## Homo sapiens KIAA0101 (PCNA-associated factor)

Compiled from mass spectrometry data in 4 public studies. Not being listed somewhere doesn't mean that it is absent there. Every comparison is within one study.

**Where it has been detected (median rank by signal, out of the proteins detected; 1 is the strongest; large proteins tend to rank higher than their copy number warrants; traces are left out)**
K562 cells	#4300 of 6100 (1 study)

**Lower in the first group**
differentiated polarized monolayers of human ARPE-19 cells; LPS (24 h) vs untreated: 1.8-fold (n=3)
human Ff-I01 iPSCs differentiated into hepatocyte-like cells in 2D culture; day 4 of differentiation vs day 0 iPSCs: 2.8-fold (n=2)
human Ff-I01 iPSCs differentiated into hepatocyte-like cells in 2D culture; day 7 of differentiation vs day 0 iPSCs: 6.5-fold (n=3)
human Ff-I01 iPSCs differentiated into hepatocyte-like cells in 2D culture; day 9 of differentiation vs day 0 iPSCs: 2.3-fold (n=3)
human Ff-I01 iPSCs differentiated into hepatocyte-like cells in 2D culture; day 11 of differentiation vs day 0 iPSCs: 6.1-fold (n=3); this study has 3 more such comparisons

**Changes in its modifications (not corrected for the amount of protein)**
S45 phosphorylation (H0YKX3): human pluripotent stem cells differentiating into cerebral organoids; 4 days vs 0 min of differentiation: 1.8-fold lower (n=4)
S45 phosphorylation (H0YKX3): human pluripotent stem cells differentiating into cerebral organoids; 8 days vs 0 min of differentiation: 3.3-fold lower (n=4)